# Oryza sativa Os01g0962400 Ubiquitin-fold modifier 1

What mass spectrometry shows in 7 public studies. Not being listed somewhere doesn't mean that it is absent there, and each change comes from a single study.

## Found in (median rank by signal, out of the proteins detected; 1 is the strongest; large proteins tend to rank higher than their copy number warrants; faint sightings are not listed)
leaf (Oryza sativa with Magnaporthe oryzae)	no. 290 of 2300 (1 study)
seed	no. 820 of 6000 (1 study)
leaf	no. 970 of 5200 (4 studies, 250 to 1300)
seedling	no. 980 of 4200 (1 study)
cultured cells	no. 940 of 1900 (1 study)
shoot	no. 1800 of 4300 (1 study)
shoot (Oryza sativa with Rhizoctonia solani)	no. 1900 of 4300 (1 study)

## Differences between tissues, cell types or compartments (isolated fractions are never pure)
seed vs leaf [Oryza sativa]: 2.1-fold higher (n=3)